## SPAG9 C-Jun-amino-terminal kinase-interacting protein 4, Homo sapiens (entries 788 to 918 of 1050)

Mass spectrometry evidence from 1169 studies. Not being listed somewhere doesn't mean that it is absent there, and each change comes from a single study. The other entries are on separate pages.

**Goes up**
  day 2 vs day 0 of neuronal differentiation [H9 human embryonic stem cells differentiating into induced neurons by NGN2 induction]: 1.4x (n=2)
  day 4 vs day 0 of neuronal differentiation [H9 human embryonic stem cells differentiating into induced neurons by NGN2 induction]: 1.5x (n=2)
  day 6 vs day 0 of neuronal differentiation [H9 human embryonic stem cells differentiating into induced neurons by NGN2 induction]: 1.6x (n=2)
  day 8 vs day 0 of neuronal differentiation [H9 human embryonic stem cells differentiating into induced neurons by NGN2 induction]: 1.9x (n=2); this study has 2 more such comparisons
  day 7 of neuronal induction vs undifferentiated iPSCs [human iPSC-derived cells carrying doxycycline-inducible NGN2, cultured feeder-free]: 1.7x (n=3)
  iPSC-derived endothelial cells (day 21) vs undifferentiated iPSCs [human iPSC-derived endothelial cells vs human induced pluripotent stem cells]: 2.6x (n=3)
  day 17 of differentiation vs day 0 [human induced pluripotent stem cells differentiated into keratinocytes in culture]: 1.6x (n=5)
  day 3 of neuronal differentiation vs undifferentiated iPSCs [human KOLF2.1J iPSCs differentiated into neurons in culture]: 1.8x (n=5)
  day 7 of neuronal differentiation vs undifferentiated iPSCs [human KOLF2.1J iPSCs differentiated into neurons in culture]: 2.4x (n=5)
  day 10 of neuronal differentiation vs undifferentiated iPSCs [human KOLF2.1J iPSCs differentiated into neurons in culture]: 2.1x (n=5)
  day 14 of neuronal differentiation vs undifferentiated iPSCs [human KOLF2.1J iPSCs differentiated into neurons in culture]: 1.9x (n=5); this study has 2 more such comparisons
  day 3 vs day 0 of doxycycline-induced NGN3 differentiation [human NGN3-inducible iPSC-derived neurons (NGN3m line) differentiated in culture]: 1.8x (n=3)
  day 21 of differentiation vs day 0 iPSCs [human Ff-I01 iPSCs differentiated into hepatocyte-like cells in 2D culture]: 1.4x (n=3)
  apical-out suspension culture vs Matrigel culture, both in differentiation medium for 6 days [human jejunal enteroids derived from adult stem cells]: 2.3x (n=4)
  day 15 of differentiation vs day 0, wild type [human LUHMES cells differentiated towards neurons in culture]: 1.8x (n=3)
  M1 macrophages vs monocytes [monocyte-derived myeloid cells from healthy human blood donors vs monocytes from healthy human blood donors]: 9.2x (n=3)
  M2 macrophages vs monocytes [monocyte-derived myeloid cells from healthy human blood donors vs monocytes from healthy human blood donors]: 10x (n=3)
  FGF2 (24 h) vs control [human MCF-7 breast cancer cells]: 1.7x (n=3)
  FGF4 (24 h) vs control [human MCF-7 breast cancer cells]: 1.5x (n=3)
  MDA-MB-231 triple-negative breast cancer cells vs non-tumorigenic MCF-10A cells [human MDA-MB-231 breast cancer cells vs human MCF-10A breast epithelial cells]: 1.6x (n=9)
  radioresistant vs parental (radiosensitive) [human MDA-MB-231 triple-negative breast cancer cells]: 1.8x (n=3)
  LPS (100 ng/ml, 4 h) vs unstimulated [CD14+ monocytes purified from human peripheral blood and cultured 4 h in RPMI with 5% FCS]: 1.7x (n=5)
  JWJ-01-306 (5 days) vs DMSO [human pancreatic ductal adenocarcinoma cells]: 1.7x (n=3)
  day 59 duct-like organoids vs day 13 pancreatic progenitors [pancreatic cells differentiated in vitro from human embryonic stem cell line HUES8]: 1.6x (n=3)
  PC3 prostate cancer cells vs benign RWPE-1 cells, both in MEM [human PC3 prostate cancer cells vs human RWPE-1 benign prostate epithelial cells]: 4.7x (n=3)
  day 3 vs day 0 of neuronal induction, 2D culture [human ReNcell neural stem cells differentiated into neurons]: 1.5x (n=2)
  day 8 vs day 0 of neuronal induction, 2D culture [human ReNcell neural stem cells differentiated into neurons]: 1.5x (n=2)
  day 18 vs day 0 of neuronal induction, 2D culture [human ReNcell neural stem cells differentiated into neurons]: 1.6x (n=2)
  500 nM decitabine vs untreated [human SKOV3-IP1 ovarian cancer cells]: 1.6x (n=3)
  MZ1-resistant vs parental [human SUM159 breast cancer cells]: 1.5x (n=4)
  40 nM bis-HTE-dd-cGAMP for 18 h vs untreated [human THP-1 monocytic cells]: 2.2x (n=4)
  2% DMSO vs N2B27 medium without DMSO [human naive pluripotent stem cells differentiated in 2D culture toward trophectoderm]: 1.6x
  laminar shear stress vs static [human umbilical vein endothelial cells (HUVEC) cultured under flow or static conditions]: 1.5x (n=4)

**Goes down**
  adipogenic differentiation (14 days) vs undifferentiated [human bone marrow-derived mesenchymal stromal cells expanded in culture]: 2.5x (n=5)
  cortical organoids (BrainPhys medium) vs undifferentiated iPSCs [10-week cortical organoids differentiated from human induced pluripotent stem cells vs human induced pluripotent stem cells (UCLiOO017-A-1 line)]: 1.9x (n=3)
  MG132 vs DMSO in cysteine-free medium [human HEK293T cells]: 1.5x (n=4)
  DMAG-17 (3 days) vs untreated [proliferative early-passage human IMR90 lung fibroblasts]: 1.7x (n=3)
  iPSC 201B7 vs parental dermal fibroblasts [human induced pluripotent stem cells 201B7 vs human dermal fibroblasts HDF1388 in culture]: 3.5x (n=3)
  aneurysm tissue without thrombus vs control aorta [infrarenal abdominal aorta tissue from human adults]: 3.4x (n=5)
  day 60 vs day 5 of maturation, cTnC D65A mutant [human iPSC-derived cardiomyocytes]: 3.1x (n=3)
  day 5 vs day 3 of doxycycline-induced NGN3 differentiation [human NGN3-inducible iPSC-derived neurons (NGN3m line) differentiated in culture]: 1.5x (n=3)
  HSV-1 (MOI 1, 5 days) vs mock infection [human iPSC-derived (KOLF2.1J) neurons differentiated for 21 days]: 1.6x (n=3)
  day 7 of differentiation vs day 0 iPSCs [human Ff-I01 iPSCs differentiated into hepatocyte-like cells in 2D culture]: 1.8x (n=3)
  day 9 of differentiation vs day 0 iPSCs [human Ff-I01 iPSCs differentiated into hepatocyte-like cells in 2D culture]: 1.4x (n=3)
  day 11 of differentiation vs day 0 iPSCs [human Ff-I01 iPSCs differentiated into hepatocyte-like cells in 2D culture]: 1.4x (n=3)
  chronic BRAF-inhibitor resistant vs parental, both DMSO-treated [human K029A melanoma cells]: 1.8x (n=3)
  LNCaP prostate cancer cells vs benign RWPE-1 cells, both in MEM [human LNCaP prostate cancer cells vs human RWPE-1 benign prostate epithelial cells]: 1.6x (n=3)
  formalin-fixed paraffin-embedded vs fresh frozen preservation [WHO grade I meningioma tumour tissue from patients]: 1.9x (n=8)
  acinar cell carcinoma vs normal [formalin-fixed paraffin-embedded pancreas tissue from people]: 1.7x (n=9)
  pancreatoblastoma vs normal [formalin-fixed paraffin-embedded pancreas tissue from people]: 1.6x (n=9)
  5 uM brequinar (24 h) vs DMSO [human PaTu-8902 pancreatic cancer cells]: 1.4x (n=3)
  long-term zinc treatment vs untreated [human PC-3 prostate cancer cells]: 2.8x (n=3)
  STAU1 knockdown vs control [human RD embryonal rhabdomyosarcoma cells]: 1.6x (n=3)
  periprosthetic joint infection vs non-infectious arthroplasty failure [sonicate fluid from arthroplasty components removed at revision surgery from people]: 2.2x (n=24)
  reconditioning with whole blood vs decellularized [tissue-engineered human veins]: 1.3x (n=15)

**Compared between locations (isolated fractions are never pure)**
  late vs early endosomes, infected without amphotericin B [Homo sapiens A549 cells]: 1.6x higher (n=3)
  nucleus vs cytosol, resting cells [Homo sapiens CD4+ T cells]: 5.9x lower (n=3)
  membrane/organelle fraction vs cytosol, resting cells [Homo sapiens CD4+ T cells]: 3.6x lower (n=3)
  nucleus vs cytoplasm in mock-infected cells [Homo sapiens cultured cells]: 13x lower (n=4)
  fibroblasts vs embryonic stem cells [Homo sapiens]: 1.8x higher (n=3)
  fibroblasts vs iPSCs [Homo sapiens]: 2.3x higher (n=3)
  foreskin fibroblasts vs H9 embryonic stem cells [Homo sapiens]: 1.7x higher (n=3)
  foreskin fibroblasts vs HS980 embryonic stem cells [Homo sapiens]: 1.6x higher (n=3)
  nuclear vs cytoplasmic fraction, mock-infected [Homo sapiens foreskin fibroblasts]: 2.9x lower (n=3)
  nuclear fraction vs cytoplasmic fraction [Homo sapiens HEK293F cells]: 6.5x lower (n=4)
  microsomes vs cell lysate [human HEK293T cells expressing cleavable epitope-tagged REEP5]: 1.7x lower (n=3)
  microsomes vs cell lysate [human HEK293T cells expressing cleavable epitope-tagged SEC61b]: 2x lower (n=3)
  hepatic stellate cells vs hepatocytes [Homo sapiens]: 7.8x higher (n=3)
  HLE cells vs PH5CH hepatocytes [Homo sapiens]: 1.9x higher (n=3)
  Huh-7 Lunet hepatoma cells vs HEK293 cells [Homo sapiens]: 3x lower (n=4)
  HUVECs vs iPSCs [Homo sapiens]: 3.3x higher (n=3)
  hiPS cells vs HEK293 cells, both carrying inducible KRAB-dCas9 [Homo sapiens]: 3.2x lower (n=3)
  KURAMOCHI vs CAOV3 cells [Homo sapiens]: 2.6x lower (n=6)
  liver sinusoidal endothelial cells vs hepatocytes [Homo sapiens]: 7x higher (n=3)
  islets vs exocrine tissue, non-pregnant [Homo sapiens]: 1.6x lower (n=6)
  PC3 vs 22RV1 cells, both vehicle controls in full medium [Homo sapiens]: 4.6x higher (n=2)
  skull vs pelvis [Homo sapiens]: 1.8x higher (n=15)
  extracellular vesicles vs whole cell lysate [Homo sapiens trophectoderm stem cells]: 1.6x lower (n=6)

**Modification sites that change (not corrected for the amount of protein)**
  S109 phosphorylation (O60271): 10% serum (10 min) vs untreated [human DLD-1 cells]: 27x higher (n=4)
  S109 phosphorylation (O60271): vvDD-IL2 vaccinia virus infection vs mock [human PANC-1 pancreatic carcinoma cells]: 1.5x higher (n=4)
  S109 phosphorylation (O60271): kinase-dead DYRK1A(K188R)-SFB vs wild-type DYRK1A-SFB overexpression [human RPE-1 retinal pigment epithelial cells]: 1.7x higher (n=4)
  S109 phosphorylation (O60271): 4 days vs 0 min of differentiation [human pluripotent stem cells differentiating into cerebral organoids]: 1.4x lower (n=4)
  S109 phosphorylation (O60271): 8 days vs 0 min of differentiation [human pluripotent stem cells differentiating into cerebral organoids]: 1.4x lower (n=4)
  S1188 phosphorylation (O60271): 10% serum (10 min) vs untreated [human ML-1 cells]: 1.6x higher (n=4)
  S1188 phosphorylation (O60271): copanlisib (24 h) vs vehicle control (24 h) [human pancreatic ductal adenocarcinoma cells]: 1.6x higher (n=3)
  S1188 phosphorylation (O60271): copanlisib plus subasumstat (24 h) vs vehicle control (24 h) [human pancreatic ductal adenocarcinoma cells]: 1.8x higher (n=3)
  S1238 phosphorylation (O60271): 10% serum (10 min) vs untreated [human cardiac myocytes (HCM) in culture]: 21x higher (n=4)
  S1238 phosphorylation (O60271): 10% serum (10 min) vs untreated [human ML-1 cells]: 98x lower (n=4)
  S1238 phosphorylation (O60271): vvDD-IL2 vaccinia virus infection vs mock [human PANC-1 pancreatic carcinoma cells]: 1.3x higher (n=4)
  S1238 phosphorylation (O60271): DYRK1A(WT)-SFB overexpression vs parental [human RPE-1 retinal pigment epithelial cells]: 1.3x lower (n=4)
  S1241 phosphorylation (O60271): 10% serum (10 min) vs untreated [human BT-474 cells]: 11x lower (n=4)
  S143 phosphorylation (O60271): 10% serum (10 min) vs untreated [human ML-1 cells]: 4.2x lower (n=4)
  S185 phosphorylation (O60271): hypoxia and glucose deprivation vs normoxia and glucose-replete [human 5637 bladder cancer cells]: quantified only in 5637 normoxia (n=3)
  S185 phosphorylation (O60271): LB-100 (4 µM, 12 h) vs untreated [human SW-480 colorectal adenocarcinoma cells]: 2.5x higher (n=4)
  S185 phosphorylation (O60271): hypertonic shock for 5 min vs untreated control [human WTC11 induced pluripotent stem cells in pluripotency medium]: 6.2x lower (n=4)
  S194 phosphorylation (O60271): CT45 siRNA vs control siRNA, untreated [human 59M ovarian cancer cells]: 23x higher (n=4)
  S203 phosphorylation (O60271): CRP-XL (10 µg/ml, 5 min) vs resting [washed blood platelets from healthy adult volunteers]: 6.1x higher (n=5)
  S203 phosphorylation (O60271): 10% serum (10 min) vs untreated [human BT-474 cells]: 1.8x higher (n=4)
  S203 phosphorylation (O60271): 10% serum (10 min) vs untreated [human cardiac myocytes (HCM) in culture]: 3.5x higher (n=4)
  S203 phosphorylation (O60271): 10% serum (10 min) vs untreated [human DLD-1 cells]: 2.6x higher (n=4)
  S203 phosphorylation (O60271): osimertinib-resistant AZR3 vs sensitive parental, both treated with 50 nM osimertinib for 1 h [human H1975 lung adenocarcinoma cells]: 2x lower (n=3)
  S203 phosphorylation (O60271): osimertinib-resistant AZR4 vs sensitive parental, both treated with 50 nM osimertinib for 1 h [human H1975 lung adenocarcinoma cells]: 2.9x lower (n=3)
  S203 phosphorylation (O60271): Salmonella infection (30 min) vs uninfected [human HCT116 cells]: 3x higher (n=3)
  S203 phosphorylation (O60271): Salmonella infection (2 h) vs uninfected [human HCT116 cells]: 1.7x higher (n=3)
  S203 phosphorylation (O60271): Salmonella infection for 2 h vs 30 min [human HCT116 cells]: 1.7x lower (n=3)
  S203 phosphorylation (O60271): MRTX1257 (24 h) vs DMSO [human MIA PaCa-2 pancreatic cancer cells]: 1.7x higher (n=4)
  S203 phosphorylation (O60271): 10% serum (10 min) vs untreated [human ML-1 cells]: 1.5x higher (n=4)
  S203 phosphorylation (A0A087X2D8): lapatinib (24 h) vs DMSO [human OE19 oesophageal adenocarcinoma cells]: 2x higher (n=3)
  S203 phosphorylation (O60271): okadaic acid vs untreated [human retinal pigment epithelial cells]: 4.8x higher (n=3)
  S203 phosphorylation (O60271): 2 µM rosiglitazone vs solvent control [differentiated human SGBS adipocytes at day 12]: 2.5x higher (n=4)
  S203 phosphorylation (O60271): SCF (8 min) vs untreated [human skin-derived mast cells cultured from skin]: 2.7x higher (n=3)
  S203 phosphorylation (O60271): SCF (30 min) vs untreated [human skin-derived mast cells cultured from skin]: 3.1x higher (n=3)
  S203 phosphorylation (O60271): SCF (8 min) vs untreated [human skin-derived mast cells cultured from foreskin tissue]: 2.7x higher (n=3)
  S203 phosphorylation (O60271): SCF (30 min) vs untreated [human skin-derived mast cells cultured from foreskin tissue]: 3.1x higher (n=3)
  S229 phosphorylation (O60271): okadaic acid vs untreated [human retinal pigment epithelial cells]: 2.3x higher (n=3)
  S238 phosphorylation (O60271): 10% serum (10 min) vs untreated [human BT-474 cells]: 2.4x higher (n=4)
  S238 phosphorylation (O60271): vvDD-IL2 vaccinia virus infection vs mock [human PANC-1 pancreatic carcinoma cells]: 2.2x higher (n=4)
  S251 phosphorylation (O60271): cisplatin for 24 h vs untreated, V5 control cells [human OVCAR5 ovarian cancer cells]: 2.2x lower (n=4)
  S251 phosphorylation (O60271): cisplatin for 24 h vs untreated, V5-CT45 cells [human OVCAR5 ovarian cancer cells]: 2.1x lower (n=4)
  S251 phosphorylation (O60271): okadaic acid vs untreated [human retinal pigment epithelial cells]: 1.7x lower (n=3)
  S251 phosphorylation (O60271): 4 days vs 0 min of differentiation [human pluripotent stem cells differentiating into cerebral organoids]: 1.5x lower (n=4)
  S251 phosphorylation (O60271): MRTX1257 (72 h) vs DMSO [human SW837 colorectal cancer cells]: 1.4x lower (n=4)
  S258 phosphorylation (A0A087X2D8): thapsigargin with PERK inhibitor (2 h) vs thapsigargin alone (1 h) [human U2OS cells]: 5.9x lower (n=4)
  S265 phosphorylation (O60271): Salmonella infection (30 min) vs uninfected [human HCT116 cells]: 1.8x higher (n=3)
  S265 phosphorylation (O60271): Salmonella infection (2 h) vs uninfected [human HCT116 cells]: 2.7x higher (n=3)
  S265 phosphorylation (O60271): Salmonella infection for 2 h vs 30 min [human HCT116 cells]: 1.5x higher (n=3)
  S265 phosphorylation (O60271): MRTX1257 (24 h) vs DMSO [human MIA PaCa-2 pancreatic cancer cells]: 1.5x lower (n=4)
  S265 phosphorylation (O60271): 10 µM ALGERNON (72 h) vs untreated [human U251 glioblastoma cells]: 1.7x higher (n=4)
  S265 and/or S268 phosphorylation (O60271): DYRK1A(WT)-SFB overexpression vs parental [human RPE-1 retinal pigment epithelial cells]: 2x lower (n=4)
  S265 and/or S268 phosphorylation (O60271): kinase-dead DYRK1A(K188R)-SFB vs wild-type DYRK1A-SFB overexpression [human RPE-1 retinal pigment epithelial cells]: 2.1x higher (n=4)
  S268 phosphorylation (O60271): CT45 siRNA vs control siRNA, carboplatin [human 59M ovarian cancer cells]: 1.5x higher (n=4)